## Homo sapiens SNF-related serine/threonine-protein kinase (SNRK) [Q9NRH2]

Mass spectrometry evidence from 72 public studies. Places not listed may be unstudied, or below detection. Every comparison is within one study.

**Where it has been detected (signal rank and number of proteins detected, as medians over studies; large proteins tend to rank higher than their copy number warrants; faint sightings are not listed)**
liver sinusoidal endothelial cells: rank 1100 of 6800 (1 study)
cardiac endothelial cells: rank 2000 of 8400 (1 study)
aortic endothelial cells: rank 1800 of 6100 (2 studies, 1600 to 2100)
lung endothelial cells: rank 2200 of 8500 (1 study)
dermal microvascular endothelial cells: rank 1900 of 6500 (1 study)
blood outgrowth endothelial cells: rank 2300 of 8300 (1 study)
HUVEC: rank 2300 of 8500 (3 studies, 2100 to 5800)
kidney endothelial cells: rank 2400 of 8500 (1 study)
brain endothelial cells: rank 2500 of 8500 (1 study)
liver endothelial cells: rank 2500 of 8400 (1 study)
endothelial colony forming cells: rank 3000 of 8300 (1 study)
coronary artery endothelial cells: rank 2300 of 4800 (2 studies, 2000 to 2600)
lung microvascular endothelial cells: rank 2400 of 4600 (1 study)
prefrontal cortex: rank 3400 of 8500 (1 study)
placenta barrier model: rank 3200 of 7000 (1 study)
TEX cells: rank 3500 of 6800 (1 study)
umbilical vein endothelial cells: rank 3300 of 5900 (3 studies, 2500 to 3500)
dermal lymphatic endothelial cells: rank 3000 of 4600 (1 study)
U1 cells (Homo sapiens with Human immunodeficiency virus 1): rank 3800 of 6400 (1 study)
VCaP cells: rank 4000 of 7100 (1 study)
KM12 cells: rank 4000 of 6700 (1 study)
LP-1 cells: rank 4400 of 8100 (1 study)
THP-1 macrophages: rank 4100 of 7100 (1 study)
K029A cells: rank 4000 of 6600 (1 study)
OPM-2 cells: rank 4500 of 8100 (1 study)
Jurkat cells: rank 4400 of 7700 (1 study)
NB1 cells: rank 4100 of 6700 (1 study)
hippocampal graft (Homo sapiens with Mus musculus): rank 4400 of 7600 (1 study)
brain microvascular endothelial cells: rank 4100 of 6500 (2 studies, 3400 to 4800)
THP-1 macrophages (Homo sapiens with Vaccinia virus): rank 4400 of 7200 (1 study)
U937 cells: rank 4100 of 6400 (1 study)
OVCAR-8 cells: rank 4500 of 6600 (1 study)
HEK293T cells: rank 5000 of 8000 (2 studies, 4100 to 5900)
cerebral organoids: rank 5000 of 7800 (1 study)
HFFF-TERT fibroblasts (Homo sapiens with Human betaherpesvirus 5): rank 5000 of 7800 (1 study)
NALM-6 cells: rank 5200 of 8100 (1 study)
MM.1S cells: rank 5300 of 8300 (1 study)
iPSC-derived neurons: rank 5400 of 8200 (2 studies, 5100 to 5700)
A375 cells: rank 5100 of 7400 (2 studies, 4700 to 5600)
HepG2 cells: rank 5400 of 7800 (1 study)
PC-3 cells: rank 6000 of 9000 (1 study)
HEK293 cells: rank 6700 of 11000 (1 study)
D283 Med cells: rank 6500 of 9600 (1 study)
SK-MEL-28 cells: rank 6900 of 11000 (1 study)
MDA-MB-468 cells: rank 7500 of 11000 (1 study)
1321N1 cells: rank 7500 of 11000 (1 study)

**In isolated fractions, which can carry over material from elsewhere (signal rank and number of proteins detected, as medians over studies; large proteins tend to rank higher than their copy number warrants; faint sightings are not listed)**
HEK293T cells, REEP5-positive ER membrane vesicles: rank 540 of 3700 (1 study)

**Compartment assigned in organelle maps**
cytosol, including cytoskeleton (UniProt gives nucleus): NCI-H322 cells
cytosol (UniProt gives nucleus): HEK293 cells

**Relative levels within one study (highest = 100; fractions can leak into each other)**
HCC1954 cells 100, HCC1187 cells 86, SK-BR-3 cells 74, HCC1937 cells 73, down to MCF7 cells 49
TALL-104 cells 100, COG-LL-394h cells 65, P12-ICHIKAWA cells 61, COG-LL-317 cells 61, down to SEM cells 26
fractions of HEK293T cells: REEP5-positive ER membrane vesicles 100, microsomes 8, whole 3
fractions of HEK293T cells: SEC61b-positive ER membrane vesicles 100, microsomes 16, whole 8

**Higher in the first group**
human CD4+ T cells infected in vitro with wild-type HIV-1; tazemetostat vs DMSO, wild-type HIV-1 infection: 1.6x (n=6)
10-week cortical organoids differentiated from human induced pluripotent stem cells vs human induced pluripotent stem cells (UCLiOO017-A-1 line); cortical organoids (IDMA medium) vs undifferentiated iPSCs: quantified only in IDMA organoid (n=3)
10-week cortical organoids differentiated from human induced pluripotent stem cells vs human induced pluripotent stem cells (UCLiOO017-A-1 line); cortical organoids (BrainPhys medium) vs undifferentiated iPSCs: quantified only in BrainPhys organoid (n=3)
human hiPSC-derived Ngn2-induced neurons vs human hiPSCs; Ngn2-induced neurons (18 days) vs hiPSCs: 3.2x (n=2)
H9 human embryonic stem cells differentiating into induced neurons by NGN2 induction; day 2 vs day 0 of neuronal differentiation: 1.3x (n=2)
H9 human embryonic stem cells differentiating into induced neurons by NGN2 induction; day 6 vs day 0 of neuronal differentiation: 2x (n=2)
H9 human embryonic stem cells differentiating into induced neurons by NGN2 induction; day 8 vs day 0 of neuronal differentiation: 2.5x (n=2)
H9 human embryonic stem cells differentiating into induced neurons by NGN2 induction; day 10 vs day 0 of neuronal differentiation: 2.7x (n=2)
H9 human embryonic stem cells differentiating into induced neurons by NGN2 induction; day 12 vs day 0 of neuronal differentiation: 2.9x (n=2)
human iPSC-derived cells carrying doxycycline-inducible NGN2, cultured feeder-free; day 7 of neuronal induction vs undifferentiated iPSCs: 2.8x (n=3)
human iPSC-derived cells carrying doxycycline-inducible NGN2, cultured feeder-free; day 14 of neuronal induction vs undifferentiated iPSCs: 4.3x (n=3)
immortalized human KM155C25 skeletal muscle satellite cells; differentiation day 1 (24 h) vs proliferating myoblasts (day -1): 1.7x (n=3)
immortalized human KM155C25 skeletal muscle satellite cells; differentiation day 2 (48 h) vs proliferating myoblasts (day -1): 1.6x (n=3)
human MEG-01 megakaryoblastic cells; wild-type FLI1 overexpression vs empty vector: 1.7x (n=4)
human OPM2 multiple myeloma cells; 3 nM carfilzomib (16 h) vs DMSO: 1.4x (n=3)

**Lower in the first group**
human A375 melanoma cells; gemcitabine (20 nM, 24 h) vs untreated: 2.1x (n=3)
primary B cells isolated from human peripheral blood and cultured; EBV infection (2 days) vs uninfected: 1.6x (n=3)
primary B cells isolated from human peripheral blood and cultured; EBV infection (4 days) vs uninfected: 2.8x (n=3)
primary B cells isolated from human peripheral blood and cultured; EBV infection (7 days) vs uninfected: 2.9x (n=3)
primary B cells isolated from human peripheral blood and cultured; EBV infection (14 days) vs uninfected: 3.4x (n=3)
primary B cells isolated from human peripheral blood and cultured; EBV infection (28 days) vs uninfected: 3.5x (n=3)
embryoid bodies differentiated from human H9 embryonic stem cells vs human H9 embryonic stem cells; embryoid body differentiation vs undifferentiated stem cells: 1.6x (n=3)
human HCC827 lung adenocarcinoma cells; gefitinib-resistant HCC827/GR vs parental HCC827: quantified only in HCC827 parental (n=3)
human OMM2.5 uveal melanoma cells expressing Cas9 with a doxycycline-inducible CDS2 sgRNA; doxycycline-induced CDS2 knockout vs DMSO vehicle: 1.3x (n=3)
human SU-DHL-6 diffuse large B cell lymphoma cells; EZH2 inhibitor vs DMSO: 1.7x (n=4)

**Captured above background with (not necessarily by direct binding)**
XO44 probe pull-downs from human MV4-11 cells; 1 µM XO44 probe vs no probe (DMSO only): quantified only in Probe only (n=2)
streptavidin pull-downs from human cells with doxycycline-induced NRAS Q61R expression after 14 days of senescence induction; 673A-Ald probe pull-down vs DMSO no-probe control: quantified only in 673A-Ald probe (n=4)
streptavidin pull-downs from human cells with doxycycline-induced NRAS Q61R expression after 14 days of senescence induction; 673A-MA probe pull-down vs DMSO no-probe control: quantified only in 673A-MA probe (n=4)
streptavidin pull-downs of biotinylated proteins from human RKO cells expressing TurboID-TRIM52 vs streptavidin pull-downs of biotinylated proteins from human RKO cells expressing TurboID-EGFP; TurboID-TRIM52 pull-down vs TurboID-EGFP pull-down, both untreated: quantified only in TRIM52 untreated (n=3)
streptavidin pull-downs of biotinylated proteins from human RKO cells expressing TurboID-TRIM52 vs streptavidin pull-downs of biotinylated proteins from human RKO cells expressing TurboID-EGFP; TurboID-TRIM52 pull-down vs TurboID-EGFP pull-down, both with epoxomicin: quantified only in TRIM52 epoxomicin (n=3)

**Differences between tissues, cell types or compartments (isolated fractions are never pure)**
Homo sapiens CD4+ T cells; nucleus vs cytosol, resting cells: 2.2x lower (n=3)
Homo sapiens CD4+ T cells; membrane/organelle fraction vs cytosol, resting cells: 1.4x lower (n=3)
human HEK293T cells expressing cleavable epitope-tagged REEP5; microsomes vs cell lysate: 2.3x higher (n=3)

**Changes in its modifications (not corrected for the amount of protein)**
S351 phosphorylation (Q9NRH2): human RPE1 epithelial cells; DYRK1B-SFB overexpression (doxycycline, 36 h) vs DYRK1B control line: 1.3x higher (n=2)
S351 phosphorylation (Q9NRH2): human U251 glioblastoma cells; 10 µM L41 (72 h) vs untreated: 1.8x lower (n=4)
S362 phosphorylation (Q9NRH2): human 5637 bladder cancer cells; hypoxia and glucose deprivation vs normoxia and glucose-replete: 3.1x higher (n=3)
S390 phosphorylation (Q9NRH2): human cardiac myocytes (HCM) in culture; 10% serum (10 min) vs untreated: 17x higher (n=4)
S390 phosphorylation (Q9NRH2): human OVCAR5 ovarian cancer cells; cisplatin for 24 h vs untreated, V5-CT45 cells: 1.9x lower (n=4)
S390 phosphorylation (Q9NRH2): human U251 glioblastoma cells; 10 µM ALGERNON (72 h) vs untreated: 2x higher (n=4)
S518 phosphorylation (Q9NRH2): washed blood platelets from healthy adult volunteers; CRP-XL (10 µg/ml, 5 min) vs resting: 1.4x lower (n=5)
S518 phosphorylation (Q9NRH2): human RPE-1 retinal pigment epithelial cells; DYRK1A(WT)-SFB overexpression vs parental: 1.4x lower (n=4)
S518 phosphorylation (Q9NRH2): human RPE-1 retinal pigment epithelial cells; kinase-dead DYRK1A(K188R)-SFB vs wild-type DYRK1A-SFB overexpression: 1.4x higher (n=4)
S518 phosphorylation (Q9NRH2): human skin-derived mast cells cultured from skin; SCF (8 min) vs untreated: 2.3x lower (n=3)
S569 phosphorylation (Q9NRH2): human coronary artery endothelial cells in culture; VEGFA (5 min) vs untreated: quantified only in VEGFA 5 min (n=4)
S569 phosphorylation (Q9NRH2): human coronary artery endothelial cells in culture; VEGFA (15 min) vs untreated: quantified only in VEGFA 15 min (n=4)
S569 phosphorylation (Q9NRH2): human NCI-H358 lung cancer cells; MRTX1257 (24 h) vs DMSO: 1.5x lower (n=4)
S607 phosphorylation (Q9NRH2): human cardiac myocytes (HCM) in culture; 10% serum (10 min) vs untreated: 10x lower (n=4)
S607 phosphorylation (Q9NRH2): human RPE1 epithelial cells; DYRK1B-SFB overexpression (doxycycline, 36 h) vs DYRK1B control line: 1.6x lower (n=2)